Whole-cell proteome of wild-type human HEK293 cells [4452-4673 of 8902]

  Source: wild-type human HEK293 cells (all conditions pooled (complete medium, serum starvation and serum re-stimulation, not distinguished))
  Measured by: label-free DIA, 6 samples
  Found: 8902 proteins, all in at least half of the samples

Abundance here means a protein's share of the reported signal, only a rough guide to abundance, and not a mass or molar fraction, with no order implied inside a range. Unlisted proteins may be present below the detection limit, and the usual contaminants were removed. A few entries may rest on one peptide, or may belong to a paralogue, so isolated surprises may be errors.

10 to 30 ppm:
  Alpha/beta hydrolase domain-containing protein 17B (ABHD17B) [Q5VST6]
  1-acylglycerol-3-phosphate O-acyltransferase ABHD5 (ABHD5) [Q8WTS1]
  Isobutyryl-CoA dehydrogenase, mitochondrial (ACAD8) [Q9UKU7]
  Actin-related protein 10 (ACTR10) [Q9NZ32]
  Aminoacylase-1 (ACY1) [Q03154]
  Activity-dependent neuroprotector homeobox protein 2 (ADNP2) [Q6IQ32]
  Axin interactor, dorsalization-associated protein (AIDA) [Q96BJ3]
  DNA oxidative demethylase ALKBH2 (ALKBH2) [Q6NS38]
  Anaphase-promoting complex subunit 13 (ANAPC13) [Q9BS18]
  Ankyrin repeat domain-containing protein 46 (ANKRD46) [Q86W74]
  Ankyrin repeat and sterile alpha motif domain-containing protein 1B (ANKS1B) [Q7Z6G8]
  Annexin A1 (ANXA1) [P04083]
  Amyloid beta precursor protein binding family B member 1 (APBB1) [O00213]
  ADP-ribosylation factor-like protein 10 (ARL10) [Q8N8L6]
  Arylsulfatase A (ARSA) [P15289]
  Arf-GAP with SH3 domain, ANK repeat and PH domain-containing protein 1 (ASAP1) [Q9ULH1]
  Tether containing UBX domain for GLUT4 (ASPSCR1) [Q9BZE9]
  Polyamine-transporting ATPase 13A2 (ATP13A2) [Q9NQ11]
  Attractin (ATRN) [O75882]
  Ataxin-7-like protein 3B (ATXN7L3B) [Q96GX2]
  Beta-1,4-glucuronyltransferase 1 (B4GAT1) [O43505]
  BAG family molecular chaperone regulator 1 (BAG1) [Q99933]
  Serine hydrolase BPHL (BPHL) [Q86WA6]
  Protein C10 (C12orf57) [Q99622]
  UPF0488 protein C8orf33 (C8orf33) [Q9H7E9]
  Carbonic anhydrase-related protein (CA8) [P35219]
  Calcium/calmodulin-dependent protein kinase type 1 (CAMK1) [Q14012]
  Calpain-5 (CAPN5) [O15484]
  E3 ubiquitin-protein ligase CBL (CBL) [P22681]
  Coiled-coil domain-containing protein 137 (CCDC137) [Q6PK04]
  Coiled-coil domain-containing protein 93 (CCDC93) [Q567U6]
  Cyclin-Y-like protein 1 (CCNYL1) [Q8N7R7]
  Cyclin-dependent kinase 7 (CDK7) [P50613]
  Cerebellar degeneration-related protein 2 (CDR2) [Q01850]
  Centromere protein C (CENPC) [Q03188]
  Centromere protein U (CENPU) [Q71F23]
  Centrosomal protein of 97 kDa (CEP97) [Q8IW35]
  Ceramide transfer protein (CERT1) [Q9Y5P4]
  Glycoprotein hormones alpha chain (CGA) [P01215]
  Dual specificity protein kinase CLK1 (CLK1) [P49759]
  Dual specificity protein kinase CLK2 (CLK2) [P49760]
  Contactin-associated protein 1 (CNTNAP1) [P78357]
  Conserved oligomeric Golgi complex subunit 3 (COG3) [Q96JB2]
  Conserved oligomeric Golgi complex subunit 7 (COG7) [P83436]
  Collagen alpha-1(VI) chain (COL6A1) [P12109]
  COMM domain-containing protein 5 (COMMD5) [Q9GZQ3]
  Cytochrome c oxidase assembly protein COX19 (COX19) [Q49B96]
  C3 and PZP-like alpha-2-macroglobulin domain-containing protein 8 (CPAMD8) [Q8IZJ3]
  Serine/threonine-protein phosphatase CPPED1 (CPPED1) [Q9BRF8]
  Carnitine O-acetyltransferase (CRAT) [P43155]
  Cytokine receptor-like factor 3 (CRLF3) [Q8IUI8]
  Cytoplasmic tRNA 2-thiolation protein 2 (CTU2) [Q2VPK5]
  Copper homeostasis protein cutC homolog (CUTC) [Q9NTM9]
  CWF19-like protein 2 (CWF19L2) [Q2TBE0]
  Ubiquitin carboxyl-terminal hydrolase CYLD (CYLD) [Q9NQC7]
  Disabled homolog 2-interacting protein (DAB2IP) [Q5VWQ8]
  Dynactin subunit 5 (DCTN5) [Q9BTE1]
  DET1- and DDB1-associated protein 1 (DDA1) [Q9BW61]
  Deoxyribose-phosphate aldolase (DERA) [Q9Y315]
  Dehydrogenase/reductase SDR family member 13 (DHRS13) [Q6UX07]
  Scavenger receptor cysteine-rich domain-containing protein DMBT1 (DMBT1) [Q9UGM3]
  DnaJ homolog subfamily C member 21 (DNAJC21) [Q5F1R6]
  Ephrin-B1 (EFNB1) [P98172]
  EARP and GARP complex-interacting protein 1 (EIPR1) [Q53HC9]
  Steroid hormone receptor ERR1 (ESRRA) [P11474]
  Steroid hormone receptor ERR2 (ESRRB) [O95718]
  Exocyst complex component 6B (EXOC6B) [Q9Y2D4]
  Fas apoptotic inhibitory molecule 1 (FAIM) [Q9NVQ4]
  Protein FAM32A (FAM32A) [Q9Y421]
  F-box only protein 38 (FBXO38) [Q6PIJ6]
  Forkhead box protein C1 (FOXC1) [Q12948]
  Protein furry homolog-like (FRYL) [O94915]
  40S small subunit processome assembly factor 1 (FSAF1) [Q8NDD1]
  Transcription factor GATA-6 (GATA6) [Q92908]
  GRIP and coiled-coil domain-containing protein 2 (GCC2) [Q8IWJ2]
  Intron Large complex component GCFC2 (GCFC2) [P16383]
  Ganglioside-induced differentiation-associated protein 1 (GDAP1) [Q8TB36]
  Growth hormone-inducible transmembrane protein (GHITM) [Q9H3K2]
  Glucose-induced degradation protein 8 homolog (GID8) [Q9NWU2]
  Glucocorticoid modulatory element-binding protein 2 (GMEB2) [Q9UKD1]
  Guanine nucleotide-binding protein subunit beta-4 (GNB4) [Q9HAV0]
  Guanine nucleotide-binding protein G(I)/G(S)/G(O) subunit gamma-10 (GNG10) [P50151]
  Protein GOLM2 (GOLM2) [Q6P4E1]
  Platelet glycoprotein Ib beta chain (GP1BB) [P13224]
  G patch domain-containing protein 11 (GPATCH11) [Q8N954]
  Glypican-6 (GPC6) [Q9Y625]
  G-protein coupled receptor family C group 5 member C (GPRC5C) [Q9NQ84]
  HAUS augmin-like complex subunit 6 (HAUS6) [Q7Z4H7]
  5'-deoxynucleotidase HDDC2 (HDDC2) [Q7Z4H3]
  Haloacid dehalogenase-like hydrolase domain-containing protein 3 (HDHD3) [Q9BSH5]
  Protein Hikeshi (HIKESHI) [Q53FT3]
  Homer protein homolog 1 (HOMER1) [Q86YM7]
  Homer protein homolog 3 (HOMER3) [Q9NSC5]
  Heparan sulfate 2-O-sulfotransferase 1 (HS2ST1) [Q7LGA3]
  Heat shock factor-binding protein 1 (HSBP1) [O75506]
  Hyccin (HYCC1) [Q9BYI3]
  Gamma-interferon-inducible lysosomal thiol reductase (IFI30) [P13284]
  Inverted formin-2 (INF2) [Q27J81]
  INO80 complex subunit C (INO80C) [Q6PI98]
  Integrator complex subunit 8 (INTS8) [Q75QN2]
  Integrin alpha-1 (ITGA1) [P56199]
  Katanin p80 WD40 repeat-containing subunit B1 (KATNB1) [Q9BVA0]
  BTB/POZ domain-containing adapter for CUL3-mediated RhoA degradation protein 3 (KCTD10) [Q9H3F6]
  Lysine-specific demethylase 5C (KDM5C) [P41229]
  Kinesin-like protein KIF21A (KIF21A) [Q7Z4S6]
  Lipid droplet-associated hydrolase (LDAH) [Q9H6V9]
  Galectin-related protein (LGALSL) [Q3ZCW2]
  DNA ligase 1 (LIG1) [P18858]
  Protein lin-54 homolog (LIN54) [Q6MZP7]
  Lysosomal cobalamin transport escort protein LMBD1 (LMBRD1) [Q9NUN5]
  Lysophosphatidylcholine acyltransferase 2 (LPCAT2) [Q7L5N7]
  Leucine-rich repeats and immunoglobulin-like domains protein 1 (LRIG1) [Q96JA1]
  Low-density lipoprotein receptor-related protein 6 (LRP6) [O75581]
  Leucine zipper transcription factor-like protein 1 (LZTFL1) [Q9NQ48]
  Transcription factor MafB (MAFB) [Q9Y5Q3]
  Microtubule-associated protein 1A (MAP1A) [P78559]
  Dual specificity mitogen-activated protein kinase kinase 7 (MAP2K7) [O14733]
  MAP7 domain-containing protein 3 (MAP7D3) [Q8IWC1]
  MAPK-interacting and spindle-stabilizing protein-like (MAPK1IP1L) [Q8NDC0]
  Methionine--tRNA ligase, mitochondrial (MARS2) [Q96GW9]
  MAP3K12-binding inhibitory protein 1 (MBIP) [Q9NS73]
  Methylcrotonoyl-CoA carboxylase subunit alpha, mitochondrial (MCCC1) [Q96RQ3]
  Induced myeloid leukemia cell differentiation protein Mcl-1 (MCL1) [Q07820]
  Magnesium-dependent phosphatase 1 (MDP1) [Q86V88]
  Mediator of RNA polymerase II transcription subunit 18 (MED18) [Q9BUE0]
  Mediator of RNA polymerase II transcription subunit 28 (MED28) [Q9H204]
  RNA N(6)-adenosine-methyltransferase METTL16 (METTL16) [Q86W50]
  [F-actin]-monooxygenase MICAL1 (MICAL1) [Q8TDZ2]
  Ubiquitin carboxyl-terminal hydrolase MINDY-3 (MINDY3) [Q9H8M7]
  Protein MIS12 homolog (MIS12) [Q9H081]
  Myeloid leukemia factor 2 (MLF2) [Q15773]
  Large ribosomal subunit protein bL35m (MRPL35) [Q9NZE8]
  NADH-ubiquinone oxidoreductase chain 2 (MT-ND2) [P03891]
  Phosphatidylinositol-3,5-bisphosphate 3-phosphatase MTMR6 (MTMR6) [Q9Y217]
  Unconventional myosin-XIX (MYO19) [Q96H55]
  Myosin-IIIb (MYO3B) [Q8WXR4]
  Mitotic-spindle organizing protein 2B (MZT2B) [Q6NZ67]
  SOSS complex subunit B2 (NABP1) [Q96AH0]
  Nucleus accumbens-associated protein 1 (NACC1) [Q96RE7]
  Condensin-2 complex subunit G2 (NCAPG2) [Q86XI2]
  Nexilin (NEXN) [Q0ZGT2]
  Nuclear factor NF-kappa-B p100 subunit (NFKB2) [Q00653]
  NF-kappa-B inhibitor-interacting Ras-like protein 2 (NKIRAS2) [Q9NYR9]
  Neuroligin-4, Y-linked (NLGN4Y) [Q8NFZ3]
  Nucleolar protein 4 (NOL4) [O94818]
  Nucleolar protein 8 (NOL8) [Q76FK4]
  COUP transcription factor 2 (NR2F2) [P24468]
  Bis(5'-nucleosyl)-tetraphosphatase [asymmetrical] (NUDT2) [P50583]
  Oxysterol-binding protein-related protein 3 (OSBPL3) [Q9H4L5]
  Ubiquitin thioesterase otulin (OTULIN) [Q96BN8]
  Protein kinase C and casein kinase substrate in neurons protein 3 (PACSIN3) [Q9UKS6]
  Mitochondrial import inner membrane translocase subunit TIM16 (PAM16) [Q9Y3D7]
  Presenilin-associated rhomboid-like protein, mitochondrial (PARL) [Q9H300]
  Protein PAT1 homolog 1 (PATL1) [Q86TB9]
  PDZ domain-containing protein 11 (PDZD11) [Q5EBL8]
  Peroxisome biogenesis factor 10 (PEX10) [O60683]
  Glucose 1,6-bisphosphate synthase (PGM2L1) [Q6PCE3]
  Cytosolic phospholipase A2 (PLA2G4A) [P47712]
  Phospholipase D2 (PLD2) [O14939]
  Patatin-like phospholipase domain-containing protein 2 (PNPLA2) [Q96AD5]
  DNA-directed RNA polymerase III subunit RPC3 (POLR3C) [Q9BUI4]
  Protein kinase C beta type (PRKCB) [P05771]
  Protein tyrosine phosphatase type IVA 1 (PTP4A1) [Q93096]
  Pseudouridylate synthase 7 homolog (PUS7) [Q96PZ0]
  Geranylgeranyl transferase type-2 subunit beta (RABGGTB) [P53611]
  DNA repair protein RAD51 homolog 1 (RAD51) [Q06609]
  RNA-binding protein 38 (RBM38) [Q9H0Z9]
  RNA-binding protein 47 (RBM47) [A0AV96]
  Retinol-binding protein 1 (RBP1) [P09455]
  RAD50-interacting protein 1 (RINT1) [Q6NUQ1]
  E3 ubiquitin-protein ligase RNF25 (RNF25) [Q96BH1]
  RPA-interacting protein (RPAIN) [Q86UA6]
  Ribonuclease P protein subunit p38 (RPP38) [P78345]
  Lysine-specific demethylase RSBN1L (RSBN1L) [Q6PCB5]
  Secretory carrier-associated membrane protein 2 (SCAMP2) [O15127]
  Protein SCO2 homolog, mitochondrial (SCO2) [O43819]
  Stromal cell-derived factor 2 (SDF2) [Q99470]
  Protein sidekick-1 (SDK1) [Q7Z5N4]
  Septin-6 (SEPTIN6) [Q14141]
  Leukocyte elastase inhibitor (SERPINB1) [P30740]
  Serpin B8 (SERPINB8) [P50452]
  Plasma protease C1 inhibitor (SERPING1) [P05155]
  Vesicle transport protein SFT2C (SFT2D3) [Q587I9]
  Epsilon-sarcoglycan (SGCE) [O43556]
  SLIT and NTRK-like protein 5 (SLITRK5) [O94991]
  Squalene monooxygenase (SQLE) [Q14534]
  SLIT-ROBO Rho GTPase-activating protein 2 (SRGAP2) [O75044]
  Syntaxin-10 (STX10) [O60499]
  Protein SYS1 homolog (SYS1) [Q8N2H4]
  RISC-loading complex subunit TARBP2 (TARBP2) [Q15633]
  Thiamine-triphosphatase (THTPA) [Q9BU02]
  Transmembrane protein 106B (TMEM106B) [Q9NUM4]
  Protein kish-B (TMEM167B) [Q9NRX6]
  Tumor protein D53 (TPD52L1) [Q16890]
  EKC/KEOPS complex subunit TPRKB (TPRKB) [Q9Y3C4]
  E3 ubiquitin-protein ligase TRIM33 (TRIM33) [Q9UPN9]
  E3 ubiquitin-protein ligase TRIM4 (TRIM4) [Q9C037]
  tRNA (guanine(26)-N(2))-dimethyltransferase (TRMT1) [Q9NXH9]
  Mitochondrial tRNA-specific 2-thiouridylase 1 (TRMU) [O75648]
  Protein tweety homolog 3 (TTYH3) [Q9C0H2]
  Thioredoxin reductase 2, mitochondrial (TXNRD2) [Q9NNW7]
  Ubiquitin-associated protein 2 (UBAP2) [Q5T6F2]
  Ubiquitin-conjugating enzyme E2 D1 (UBE2D1) [P51668]
  E3 ubiquitin-protein ligase UBR1 (UBR1) [Q8IWV7]
  Putative E3 ubiquitin-protein ligase UBR7 (UBR7) [Q8N806]
  UBX domain-containing protein 6 (UBXN6) [Q9BZV1]
  rRNA-processing protein UTP23 homolog (UTP23) [Q9BRU9]
  Vang-like protein 1 (VANGL1) [Q8TAA9]
  Vacuole membrane protein 1 (VMP1) [Q96GC9]
  Vacuolar protein sorting-associated protein 11 homolog (VPS11) [Q9H270]
  Vacuolar protein sorting-associated protein 16 homolog (VPS16) [Q9H269]
  von Willebrand factor A domain-containing protein 8 (VWA8) [A3KMH1]
  von Willebrand factor C and EGF domain-containing protein (VWCE) [Q96DN2]
  WD repeat-containing protein 55 (WDR55) [Q9H6Y2]
  WD repeat-containing protein 7 (WDR7) [Q9Y4E6]
  Protein YIPF3 (YIPF3) [Q9GZM5]
  Zinc finger CCHC domain-containing protein 9 (ZCCHC9) [Q8N567]
  Zinc finger FYVE domain-containing protein 1 (ZFYVE1) [Q9HBF4]
  Zinc finger MIZ domain-containing protein 1 (ZMIZ1) [Q9ULJ6]
  Zinc finger protein 428 (ZNF428) [Q96B54]
  Zinc finger protein 740 (ZNF740) [Q8NDX6]
  Zinc finger HIT domain-containing protein 2 (ZNHIT2) [Q9UHR6]